Canis lupus PARP3, Poly [ADP-ribose] polymerase [F1PED7]

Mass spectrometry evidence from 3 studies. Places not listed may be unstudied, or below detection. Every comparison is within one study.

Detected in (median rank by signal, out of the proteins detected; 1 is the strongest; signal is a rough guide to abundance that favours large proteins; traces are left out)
• MDCK cells (Canis lupus familiaris with Influenza A virus): #680 of 1300 (1 study)
• SI-6 cells (Canis lupus familiaris with Influenza A virus): #720 of 1300 (1 study)
• endothelial colony-forming cells: #1900 of 7200 (1 study)
• mammary tumor: #1300 of 2000 (1 study)